== Caenorhabditis elegans AcetylCholine Receptor (acr-17) ==

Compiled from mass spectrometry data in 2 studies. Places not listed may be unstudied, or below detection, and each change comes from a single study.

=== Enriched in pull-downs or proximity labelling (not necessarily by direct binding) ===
  streptavidin pull-downs from whole-worm lysates of Caenorhabditis elegans; SUTU-7::TurboID pull-down vs rab-3 promoter TurboID control pull-down: quantified only in SUTU-7 TurboID (n=3)
  streptavidin pull-downs of biotinylated proteins from whole L4/young adult Caenorhabditis elegans MP3 strain; SUTU-7::TurboID pull-down vs SEC-61.B TurboID control: quantified only in SUTU-7 bait (n=3)
  streptavidin pull-downs of biotinylated proteins from whole L4/young adult Caenorhabditis elegans MP3 strain; SUTU-7::TurboID pull-down in maco-1 mutant vs SEC-61.B TurboID control: quantified only in SUTU-7 in maco-1 mutant (n=3)